## PAFAH1B2 (Platelet-activating factor acetylhydrolase IB subunit alpha2) in Gallus gallus [Q5ZMS2]

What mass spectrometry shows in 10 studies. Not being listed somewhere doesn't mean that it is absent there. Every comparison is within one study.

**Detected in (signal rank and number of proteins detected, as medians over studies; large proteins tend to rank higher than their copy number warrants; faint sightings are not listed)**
  chondrogenic micromass culture: rank 360 of 5900 (1 study)
  midbrain: rank 640 of 5800 (1 study)
  DT40 cells: rank 720 of 5100 (2 studies, 410 to 1000)
  skeletal muscle: rank 400 of 1000 (1 study)
  liver: rank 870 of 3300 (2 studies, 580 to 1200)
  upper beak epithelium: rank 720 of 1500 (1 study)
  egg tooth: rank 700 of 1400 (1 study)
  bursa of Fabricius (Gallus gallus with Reticuloendotheliosis virus): rank 1800 of 5600 (1 study)

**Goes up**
  day 15 vs day 1 of chondrogenic culture, in chondrogenic micromass cultures from chicken embryonic limb bud chondroprogenitor cells: 2.7x (n=3)
  day 6 vs day 1 of chondrogenic culture, in chondrogenic micromass cultures from chicken embryonic limb bud chondroprogenitor cells: 2.3x (n=3)

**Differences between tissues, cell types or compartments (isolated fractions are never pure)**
  migrasomes (collagen) vs cell body, in Gallus gallus embryo cells: 1.3x lower (n=3)
  migrasomes (trypsin) vs cell body, in Gallus gallus embryo cells: 1.6x lower (n=2)

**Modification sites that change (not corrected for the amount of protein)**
  S9 phosphorylation (A0A3Q2UC12): 4 h incubation at 37.8 °C vs diapause, in chicken embryos (blastoderm): 2.4x higher (n=3)